== Arabidopsis thaliana 3-isopropylmalate dehydratase small subunit 2 (SSU2) ==

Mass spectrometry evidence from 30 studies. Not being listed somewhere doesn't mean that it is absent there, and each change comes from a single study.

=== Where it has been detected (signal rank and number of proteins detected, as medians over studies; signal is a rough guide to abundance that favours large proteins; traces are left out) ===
root	no. 1100 of 5700 (6 studies, 300 to 1700)
whole plant	no. 1000 of 4600 (4 studies, 820 to 2600)
shoot	no. 1500 of 6000 (3 studies, 480 to 1900)
rosette	no. 1300 of 3800 (3 studies, 930 to 1600)
seedling	no. 1700 of 4100 (10 studies, middle half 1100 to 2400)
leaf	no. 1700 of 3100 (7 studies, 820 to 2200)

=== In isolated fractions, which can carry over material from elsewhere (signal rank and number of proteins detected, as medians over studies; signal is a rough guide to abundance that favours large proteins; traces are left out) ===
leaf, membranes	no. 320 of 1500 (1 study)

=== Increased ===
roots of Arabidopsis thaliana seedlings | G. diazotrophicus PAL5 volatiles (21 days) vs no volatiles | 2.1x (n=3)
roots of 11-day-old Arabidopsis thaliana seedlings | 10 mM KNO3 vs 1 mM KNO3, in nlp7 mutant | 2.5x (n=4)
roots of 14-day-old Arabidopsis thaliana seedlings grown on MS Gelzan plates | proUBQ10::sfGFP-MfnG (OMY-producing) vs wild type | 1.8x (n=3)
seedlings of Arabidopsis thaliana Col-0 | gun1-101 clpc1 double mutant (20 days) vs wild type (11 days) | 2.4x (n=3)
shoots of 15-day-old Arabidopsis thaliana seedlings | ctu2 mutant vs wild type | 2x (n=6)
Arabidopsis thaliana Col-0 plants | nitrogen starvation vs control with nitrogen | 1.7x (n=4)

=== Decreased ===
15-day-old Arabidopsis thaliana Col-0 seedlings grown on MS agar with 1% sucrose | cycloheximide (24 h) vs no cycloheximide (24 h), wild type | 1.9x (n=5)
Arabidopsis thaliana Col-0 plants | carbon starvation vs control with carbon | 2.4x (n=4)
Arabidopsis thaliana plants | carbon starvation vs control with carbon, in atg5 knockout | 4.1x (n=4)
Arabidopsis thaliana plants | carbon starvation vs control with carbon, in atg7 knockout | 5.3x (n=4)
Arabidopsis thaliana plants | carbon starvation vs control with carbon, in atg8 nine-gene mutant | 3.4x (n=4)